**Protein content of laser-microdissected dermis from healthy human skin [1-344 of 2755]**

The dermis, including the dermal papillae, was cut by laser-capture microdissection from formalin-fixed, paraffin-embedded skin biopsies of healthy people. These biopsies served as controls in a study of layer-specific protein changes in psoriasis. The dermis is connective tissue built by fibroblasts and also contains blood vessels, nerves and resident immune cells.

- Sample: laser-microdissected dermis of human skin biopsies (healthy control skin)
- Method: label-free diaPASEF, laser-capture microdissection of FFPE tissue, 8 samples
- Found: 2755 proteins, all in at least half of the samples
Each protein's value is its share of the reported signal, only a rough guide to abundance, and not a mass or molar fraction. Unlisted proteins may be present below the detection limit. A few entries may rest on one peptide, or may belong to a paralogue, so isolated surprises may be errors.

1. COL1A1 Collagen alpha-1(I) chain | 6.1%
2. COL1A2 Collagen alpha-2(I) chain | 4.7%
3. ALB Albumin | 2.5%
4. HBB Hemoglobin subunit beta | 2.4%
5. DCN Decorin | 1.7%
6. COL6A3 Collagen alpha-3(VI) chain | 1.7%
7. COL3A1 Collagen alpha-1(III) chain | 1.6%
8. VIM Vimentin | 1.4%
9. HBA1 Hemoglobin subunit alpha | 1.4%
10. COL6A2 Collagen alpha-2(VI) chain | 1.4%
11. H2BC1 Histone H2B type 1-A | 1.2%
12. COL6A1 Collagen alpha-1(VI) chain | 1.1%
13. ACTB Actin, cytoplasmic 1 | 1.1%
14. H4C1 Histone H4 | 1.1%
15. KRT14 Keratin, type I cytoskeletal 14 | 0.97%
16. APCS Serum amyloid P-component | 0.83%
17. H2AZ1 Histone H2A.Z | 0.79%
18. LUM Lumican | 0.77%
19. IGKC Immunoglobulin kappa constant | 0.72%
20. IGHG1 Immunoglobulin heavy constant gamma 1 | 0.71%
21. KRT5 Keratin, type II cytoskeletal 5 | 0.7%
22. ACTG2 Actin, gamma-enteric smooth muscle | 0.66%
23. TPM2 Tropomyosin beta chain | 0.61%
24. LYZ Lysozyme C | 0.6%
25. KRT1 Keratin, type II cytoskeletal 1 | 0.6%
26. H1-4 Histone H1.4 | 0.58%
27. H2AX Histone H2AX | 0.57%
28. PRELP Prolargin | 0.57%
29. POSTN Periostin | 0.52%
30. ANXA2 Annexin A2 | 0.51%
31. KRT10 Keratin, type I cytoskeletal 10 | 0.5%
32. LMNA Prelamin-A/C | 0.46%
33. S100A10 Protein S100-A10 | 0.46%
34. TGFBI Transforming growth factor-beta-induced protein ig-h3 | 0.44%
35. C1QA Complement C1q subcomponent subunit A | 0.42%, found in 7 of 8
36. TUBA1C Tubulin alpha-1C chain | 0.41%
37. RPS27A Ubiquitin-ribosomal protein eS31 fusion protein | 0.4%
38. ACTBL2 Beta-actin-like protein 2 | 0.4%
39. TUBB6 Tubulin beta-6 chain | 0.37%
40. GAPDH Glyceraldehyde-3-phosphate dehydrogenase | 0.37%
41. ELN Elastin | 0.36%
42. VTN Vitronectin | 0.36%
43. OGN Mimecan | 0.34%
44. TF Serotransferrin | 0.32%
45. H2BC4 Histone H2B type 1-C/E/F/G/I | 0.32%
46. ITIH2 Inter-alpha-trypsin inhibitor heavy chain H2 | 0.32%
47. SMTN Smoothelin | 0.32%
48. ANXA5 Annexin A5 | 0.31%
49. CPA3 Mast cell carboxypeptidase A | 0.31%
50. IGHG2 Immunoglobulin heavy constant gamma 2 | 0.3%
51. EEF1A1 Elongation factor 1-alpha 1 | 0.29%
52. KRT2 Keratin, type II cytoskeletal 2 epidermal | 0.29%
53. AHNAK Neuroblast differentiation-associated protein AHNAK | 0.28%
54. TNXB Tenascin-X | 0.28%
55. GRAMD2A GRAM domain-containing protein 2A | 0.28%
56. TUBB Tubulin beta chain | 0.28%
57. H3-7 Histone H3-7 | 0.28%
58. FLNA Filamin-A | 0.27%
59. IGLC3 Immunoglobulin lambda constant 3 | 0.27%
60. NUAK1 NUAK family SNF1-like kinase 1 | 0.27%
61. IGHA1 Immunoglobulin heavy constant alpha 1 | 0.27%
62. COL5A2 Collagen alpha-2(V) chain | 0.27%
63. MYL6 Myosin light polypeptide 6 | 0.26%
64. ENO1 Alpha-enolase | 0.26%
65. CPNE2 Copine-2 | 0.26%
66. PKM Pyruvate kinase PKM | 0.26%
67. C1QB Complement C1q subcomponent subunit B | 0.25%
68. HTRA1 Serine protease HTRA1 | 0.25%
69. GSN Gelsolin | 0.24%
70. DES Desmin | 0.23%, found in 7 of 8
71. HSPA8 Heat shock cognate 71 kDa protein | 0.23%
72. FBN1 Fibrillin-1 | 0.23%
73. SKIL Ski-like protein | 0.23%
74. SPECC1 Cytospin-B | 0.23%, found in 6 of 8
75. HSPB1 Heat shock protein beta-1 | 0.21%
76. AMBP Protein AMBP | 0.21%
77. ANXA1 Annexin A1 | 0.2%
78. C3 Complement C3 | 0.2%
79. FGA Fibrinogen alpha chain | 0.2%
80. S100A6 Protein S100-A6 | 0.2%
81. COL21A1 Collagen alpha-1(XXI) chain | 0.19%
82. YWHAE 14-3-3 protein epsilon | 0.18%
83. BGN Biglycan | 0.18%
84. FGB Fibrinogen beta chain | 0.17%
85. S100A4 Protein S100-A4 | 0.17%
86. PHF3 PHD finger protein 3 | 0.17%
87. TAGLN Transgelin | 0.16%
88. TIMP3 Metalloproteinase inhibitor 3 | 0.16%
89. LGALS7 Galectin-7 | 0.16%
90. IGHG4 Immunoglobulin heavy constant gamma 4 | 0.16%
91. CNN1 Calponin-1 | 0.16%
92. PLEC Plectin | 0.16%
93. CD70 CD70 antigen | 0.16%, found in 5 of 8
94. FGG Fibrinogen gamma chain | 0.15%
95. TPSB2 Tryptase beta-2 | 0.15%
96. ZNF518A Zinc finger protein 518A | 0.15%, found in 5 of 8
97. PPIA Peptidyl-prolyl cis-trans isomerase A | 0.15%
98. ANXA6 Annexin A6 | 0.14%
99. MFAP4 Microfibril-associated glycoprotein 4 | 0.14%
100. ATP5F1A ATP synthase F(1) complex subunit alpha, mitochondrial | 0.14%
101. ATP5F1B ATP synthase F(1) complex subunit beta, mitochondrial | 0.14%
102. PRDX1 Peroxiredoxin-1 | 0.14%
103. HP Haptoglobin | 0.14%
104. LGALS3 Galectin-3 | 0.14%
105. HSP90AA1 Heat shock protein HSP 90-alpha | 0.14%
106. CD5 T-cell surface glycoprotein CD5 | 0.13%, found in 7 of 8
107. CALM1 Calmodulin-1 | 0.13%
108. MYH9 Myosin-9 | 0.13%
109. DNAJC16 DnaJ homolog subfamily C member 16 | 0.13%, found in 6 of 8
110. COL4A2 Collagen alpha-2(IV) chain | 0.13%
111. SERPINA1 Alpha-1-antitrypsin | 0.13%
112. COL7A1 Collagen alpha-1(VII) chain | 0.13%
113. COL14A1 Collagen alpha-1(XIV) chain | 0.12%
114. HSPA1A Heat shock 70 kDa protein 1A | 0.12%
115. CDH1 Cadherin-1 | 0.12%
116. HBD Hemoglobin subunit delta | 0.12%
117. TPM4 Tropomyosin alpha-4 chain | 0.12%
118. ERCC6L2 DNA excision repair protein ERCC-6-like 2 | 0.12%
119. ARHGAP23 Rho GTPase-activating protein 23 | 0.12%
120. WRNIP1 ATPase WRNIP1 | 0.12%, found in 7 of 8
121. FN1 Fibronectin | 0.12%
122. MSN Moesin | 0.12%
123. IGKV3-20 Immunoglobulin kappa variable 3-20 | 0.12%
124. H2AC21 Histone H2A type 2-B | 0.11%
125. MYH10 Myosin-10 | 0.11%
126. KRT15 Keratin, type I cytoskeletal 15 | 0.11%
127. HSPG2 Basement membrane-specific heparan sulfate proteoglycan core protein | 0.11%
128. LDHA L-lactate dehydrogenase A chain | 0.11%
129. FBXW5 F-box/WD repeat-containing protein 5 | 0.11%
130. TUBB3 Tubulin beta-3 chain | 0.11%
131. PGK1 Phosphoglycerate kinase 1 | 0.11%
132. IGKV3D-11 Immunoglobulin kappa variable 3D-11 | 0.11%
133. HNRNPA2B1 Heterogeneous nuclear ribonucleoproteins A2/B1 | 0.11%
134. TUBB4A Tubulin beta-4A chain | 0.1%, found in 7 of 8
135. RNH1 Ribonuclease inhibitor | 0.1%
136. LAMB2 Laminin subunit beta-2 | 0.1%
137. PLS3 Plastin-3 | 0.1%
138. EHD2 EH domain-containing protein 2 | 0.1%
139. RPSA Small ribosomal subunit protein uS2 | 0.1%
140. YWHAZ 14-3-3 protein zeta/delta | 0.1%
141. DPYSL2 Dihydropyrimidinase-related protein 2 | 0.1%
142. ACTA1 Actin, alpha skeletal muscle | 0.1%
143. MYH11 Myosin-11 | 0.098%
144. HPX Hemopexin | 0.097%
145. FAM83C Protein FAM83C | 0.097%
146. PFN1 Profilin-1 | 0.097%
147. PON1 Serum paraoxonase/arylesterase 1 | 0.096%, found in 7 of 8
148. CTSG Cathepsin G | 0.095%
149. EIF4A1 Eukaryotic initiation factor 4A-I | 0.093%
150. LGALS1 Galectin-1 | 0.093%
151. SRPX Sushi repeat-containing protein SRPX | 0.092%
152. TXN Thioredoxin | 0.09%
153. FBLN2 Fibulin-2 | 0.09%
154. COL18A1 Collagen alpha-1(XVIII) chain | 0.089%
155. OLFML1 Olfactomedin-like protein 1 | 0.089%
156. CAVIN1 Caveolae-associated protein 1 | 0.089%
157. CFL1 Cofilin-1 | 0.088%
158. ACTN4 Alpha-actinin-4 | 0.088%
159. CYB5R3 NADH-cytochrome b5 reductase 3 | 0.087%
160. FBLN1 Fibulin-1 | 0.087%
161. TAGLN2 Transgelin-2 | 0.086%
162. C2orf42 Uncharacterized protein C2orf42 | 0.086%
163. C4A Complement C4-A | 0.085%
164. MAP4 Microtubule-associated protein 4 | 0.084%
165. PRDX6 Peroxiredoxin-6 | 0.083%
166. COL16A1 Collagen alpha-1(XVI) chain | 0.083%
167. WDHD1 WD repeat and HMG-box DNA-binding protein 1 | 0.082%
168. APOA1 Apolipoprotein A-I | 0.082%
169. IGKV2-28 Immunoglobulin kappa variable 2-28 | 0.081%, found in 7 of 8
170. RTN4 Reticulon-4 | 0.081%
171. ADH1B All-trans-retinol dehydrogenase [NAD(+)] ADH1B | 0.08%
172. TPM3 Tropomyosin alpha-3 chain | 0.079%
173. FTL Ferritin light chain | 0.079%
174. SERPINA3 Alpha-1-antichymotrypsin | 0.078%
175. GNAI2 Guanine nucleotide-binding protein G(i) subunit alpha-2 | 0.077%
176. HNRNPU Heterogeneous nuclear ribonucleoprotein U | 0.077%
177. CP Ceruloplasmin | 0.074%
178. C9 Complement component C9 | 0.073%
179. SERPINC1 Antithrombin-III | 0.072%
180. SFN 14-3-3 protein sigma | 0.072%
181. PRPF8 Pre-mRNA-processing-splicing factor 8 | 0.071%
182. LAMA5 Laminin subunit alpha-5 | 0.071%
183. CSRP1 Cysteine and glycine-rich protein 1 | 0.071%
184. TLN1 Talin-1 | 0.07%
185. MDH2 Malate dehydrogenase, mitochondrial | 0.07%
186. VCL Vinculin | 0.069%
187. TPM1 Tropomyosin alpha-1 chain | 0.068%
188. ANXA2P2 Putative annexin A2-like protein | 0.067%, found in 7 of 8
189. CALD1 Caldesmon | 0.067%
190. APOB Apolipoprotein B-100 | 0.066%
191. PRDX5 Peroxiredoxin-5, mitochondrial | 0.066%
192. H1-0 Histone H1.0 | 0.065%
193. SELENBP1 Methanethiol oxidase | 0.065%
194. VAT1 Synaptic vesicle membrane protein VAT-1 homolog | 0.065%
195. FMOD Fibromodulin | 0.063%
196. MYL12B Myosin regulatory light chain 12B | 0.063%
197. H1-5 Histone H1.5 | 0.063%
198. KRT17 Keratin, type I cytoskeletal 17 | 0.063%, found in 5 of 8
199. IGHM Immunoglobulin heavy constant mu | 0.063%
200. MYL9 Myosin regulatory light polypeptide 9 | 0.063%, found in 7 of 8
201. AEBP1 Adipocyte enhancer-binding protein 1 | 0.062%
202. CKB Creatine kinase B-type | 0.062%
203. HSP90B1 Endoplasmin | 0.062%
204. COL5A1 Collagen alpha-1(V) chain | 0.062%
205. MARVELD2 MARVEL domain-containing protein 2 | 0.062%, found in 6 of 8
206. ACTN1 Alpha-actinin-1 | 0.062%
207. DDX39B Spliceosome RNA helicase DDX39B | 0.062%
208. LAMC1 Laminin subunit gamma-1 | 0.062%
209. COL12A1 Collagen alpha-1(XII) chain | 0.061%
210. F13A1 Coagulation factor XIII A chain | 0.061%
211. HSP90AB1 Heat shock protein HSP 90-beta | 0.061%
212. ALDOA Fructose-bisphosphate aldolase A | 0.06%
213. TUBB2A Tubulin beta-2A chain | 0.059%
214. C4BPA C4b-binding protein alpha chain | 0.059%
215. SLC25A3 Solute carrier family 25 member 3 | 0.059%
216. KRT6A Keratin, type II cytoskeletal 6A | 0.059%, found in 6 of 8
217. CNOT3 CCR4-NOT transcription complex subunit 3 | 0.059%, found in 5 of 8
218. COL4A1 Collagen alpha-1(IV) chain | 0.059%
219. GSTO1 Glutathione S-transferase omega-1 | 0.059%
220. H2BC20P Putative histone H2B type 2-C | 0.059%
221. HADHB Trifunctional enzyme subunit beta, mitochondrial | 0.058%
222. PPIB Peptidyl-prolyl cis-trans isomerase B | 0.058%
223. AOC3 Amine oxidase [copper-containing] 3 | 0.058%
224. TMEM109 Voltage-gated monoatomic cation channel TMEM109 | 0.058%
225. CD9 CD9 antigen | 0.058%
226. MDH1 Malate dehydrogenase, cytoplasmic | 0.058%
227. HSPA5 Endoplasmic reticulum chaperone BiP | 0.058%
228. IGKV3-7 Probable non-functional immunoglobulin kappa variable 3-7 | 0.057%, found in 6 of 8
229. MYO1C Unconventional myosin-Ic | 0.057%
230. FBLN5 Fibulin-5 | 0.057%
231. IQGAP1 Ras GTPase-activating-like protein IQGAP1 | 0.056%
232. TUBB4B Tubulin beta-4B chain | 0.056%, found in 7 of 8
233. TNC Tenascin | 0.056%
234. MYL3 Myosin light chain 3 | 0.055%, found in 7 of 8
235. CAP1 Adenylyl cyclase-associated protein 1 | 0.055%
236. RAC1 Ras-related C3 botulinum toxin substrate 1 | 0.055%
237. NRCAM Neuronal cell adhesion molecule | 0.054%
238. EMILIN1 EMILIN-1 | 0.054%
239. ARHGDIA Rho GDP-dissociation inhibitor 1 | 0.054%
240. A2M Alpha-2-macroglobulin | 0.054%
241. CBR1 Carbonyl reductase [NADPH] 1 | 0.053%
242. DPYSL3 Dihydropyrimidinase-related protein 3 | 0.052%
243. HNRNPK Heterogeneous nuclear ribonucleoprotein K | 0.052%
244. LASP1 LIM and SH3 domain protein 1 | 0.052%
245. C1QC Complement C1q subcomponent subunit C | 0.052%
246. APOE Apolipoprotein E | 0.052%
247. TPI1 Triosephosphate isomerase | 0.051%
248. STXBP5 Syntaxin-binding protein 5 | 0.051%, found in 7 of 8
249. WDR1 WD repeat-containing protein 1 | 0.051%
250. ARF1 ADP-ribosylation factor 1 | 0.051%
251. VCAN Versican core protein | 0.051%
252. PRDX2 Peroxiredoxin-2 | 0.051%
253. HSPA12B Heat shock 70 kDa protein 12B | 0.05%, found in 7 of 8
254. SPTBN1 Spectrin beta chain, non-erythrocytic 1 | 0.049%
255. PSME1 Proteasome activator complex subunit 1 | 0.049%
256. CLIC1 Chloride intracellular channel protein 1 | 0.049%
257. CAVIN3 Caveolae-associated protein 3 | 0.049%
258. SH3KBP1 SH3 domain-containing kinase-binding protein 1 | 0.049%
259. CLU Clusterin | 0.049%
260. ARPC4 Actin-related protein 2/3 complex subunit 4 | 0.048%
261. LCP1 Plastin-2 | 0.048%
262. PYGB Glycogen phosphorylase, brain form | 0.048%
263. OLFML3 Olfactomedin-like protein 3 | 0.048%
264. ALDH1A1 Aldehyde dehydrogenase 1A1 | 0.048%
265. POTEF POTE ankyrin domain family member F | 0.047%
266. GPI Glucose-6-phosphate isomerase | 0.047%
267. RAB1A Ras-related protein Rab-1A | 0.047%
268. MVP Major vault protein | 0.047%
269. PARK7 Parkinson disease protein 7 | 0.046%
270. LDHB L-lactate dehydrogenase B chain | 0.046%
271. APOA2 Apolipoprotein A-II | 0.046%
272. C8G Complement component C8 gamma chain | 0.045%
273. CFH Complement factor H | 0.045%
274. ITIH1 Inter-alpha-trypsin inhibitor heavy chain H1 | 0.045%
275. RBM3 RNA-binding protein 3 | 0.045%
276. RSBN1L Lysine-specific demethylase RSBN1L | 0.045%, found in 4 of 8
277. HLA-A HLA class I histocompatibility antigen, A alpha chain | 0.045%
278. CLTC Clathrin heavy chain 1 | 0.044%
279. CD55 Complement decay-accelerating factor | 0.044%
280. YWHAB 14-3-3 protein beta/alpha | 0.044%
281. GSTP1 Glutathione S-transferase P | 0.043%
282. SERPING1 Plasma protease C1 inhibitor | 0.043%
283. HNRNPA1 Heterogeneous nuclear ribonucleoprotein A1 | 0.043%
284. SRSF3 Serine/arginine-rich splicing factor 3 | 0.042%
285. PHB2 Prohibitin-2 | 0.042%
286. TKT Transketolase | 0.042%
287. GDI2 Rab GDP dissociation inhibitor beta | 0.042%
288. EEF2 Elongation factor 2 | 0.042%
289. SERPINH1 Serpin H1 | 0.041%
290. PDIA3 Protein disulfide-isomerase A3 | 0.041%
291. TUBA4A Tubulin alpha-4A chain | 0.041%
292. ACTR3 Actin-related protein 3 | 0.04%
293. TMSB4X Thymosin beta-4 | 0.04%
294. SPTAN1 Spectrin alpha chain, non-erythrocytic 1 | 0.04%
295. TMEM43 Transmembrane protein 43 | 0.04%
296. TRIP4 Activating signal cointegrator 1 | 0.04%, found in 6 of 8
297. CAV1 Caveolin-1 | 0.04%
298. GLUD1 Glutamate dehydrogenase 1, mitochondrial | 0.04%
299. RPS3 Small ribosomal subunit protein uS3 | 0.04%
300. PDLIM1 PDZ and LIM domain protein 1 | 0.04%
301. HADHA Trifunctional enzyme subunit alpha, mitochondrial | 0.039%
302. ITGB1 Integrin beta-1 | 0.039%
303. VCP Transitional endoplasmic reticulum ATPase | 0.039%
304. RPS9 Small ribosomal subunit protein uS4 | 0.039%
305. PDLIM7 PDZ and LIM domain protein 7 | 0.039%, found in 7 of 8
306. PHPT1 14 kDa phosphohistidine phosphatase | 0.039%
307. NCL Nucleolin | 0.039%
308. CAPZA1 F-actin-capping protein subunit alpha-1 | 0.039%
309. ANPEP Aminopeptidase N | 0.039%
310. FABP5 Fatty acid-binding protein 5 | 0.038%
311. CFD Complement factor D | 0.038%
312. RPL23A Large ribosomal subunit protein uL23 | 0.038%
313. ADH5 Alcohol dehydrogenase class-3 | 0.038%
314. HNRNPC Heterogeneous nuclear ribonucleoproteins C1/C2 | 0.038%
315. BANF1 Barrier-to-autointegration factor | 0.038%
316. DSP Desmoplakin | 0.038%
317. HMGB1 High mobility group protein B1 | 0.037%
318. FKBP9 Peptidyl-prolyl cis-trans isomerase FKBP9 | 0.037%
319. KCTD12 BTB/POZ domain-containing protein KCTD12 | 0.037%
320. DLST Dihydrolipoyllysine-residue succinyltransferase component of 2-oxoglutarate dehydrogenase complex, mitochondrial | 0.037%
321. YWHAG 14-3-3 protein gamma | 0.037%
322. SLC25A5 ADP/ATP translocase 2 | 0.037%
323. PHB1 Prohibitin 1 | 0.037%
324. RPL6 Large ribosomal subunit protein eL6 | 0.037%
325. PODN Podocan | 0.037%
326. HSPA9 Stress-70 protein, mitochondrial | 0.036%
327. CROCC Rootletin | 0.036%
328. LMNB2 Lamin-B2 | 0.036%
329. SFXN3 Sideroflexin-3 | 0.036%
330. FTH1 Ferritin heavy chain | 0.036%
331. SOD3 Extracellular superoxide dismutase [Cu-Zn] | 0.035%
332. EPHX1 Epoxide hydrolase 1 | 0.035%
333. ACTR2 Actin-related protein 2 | 0.035%
334. RHBDF1 Inactive rhomboid protein 1 | 0.035%, found in 7 of 8
335. PLG Plasminogen | 0.035%
336. CS Citrate synthase, mitochondrial | 0.035%
337. PGM5 Phosphoglucomutase-like protein 5 | 0.035%
338. MT-CO2 Cytochrome c oxidase subunit 2 | 0.035%
339. CLEC3B Tetranectin | 0.035%
340. CTSS Cathepsin S | 0.035%, found in 6 of 8
341. KRT9 Keratin, type I cytoskeletal 9 | 0.035%
342. ILK Scaffold protein ILK | 0.034%
343. PRDX3 Thioredoxin-dependent peroxide reductase, mitochondrial | 0.034%
344. CMA1 Chymase | 0.034%

Fibrillar type I and III collagens, type VI collagen and small leucine-rich proteoglycans such as decorin, lumican, prolargin and mimecan rank highly, as expected for dermal extracellular matrix. Albumin, haemoglobin, immunoglobulins and serum amyloid P come from blood and interstitial fluid held in the tissue. Epidermal keratins 14, 5, 1 and 10 probably come from epidermis lying next to the cut region.